# Membrane associated guanylate kinase, WW and PDZ domain containing 2 (MAGI2), Macaca fascicularis

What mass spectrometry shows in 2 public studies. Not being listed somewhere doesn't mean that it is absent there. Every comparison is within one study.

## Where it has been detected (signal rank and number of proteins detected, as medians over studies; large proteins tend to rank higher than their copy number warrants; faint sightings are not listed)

• cerebral cortex | rank 1800 of 5300 (1 study)
• spinal cord | rank 2300 of 5200 (1 study)

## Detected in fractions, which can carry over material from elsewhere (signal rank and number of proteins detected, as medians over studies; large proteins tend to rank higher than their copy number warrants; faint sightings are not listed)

• cerebral cortex, synaptosomes | rank 800 of 7900 (1 study)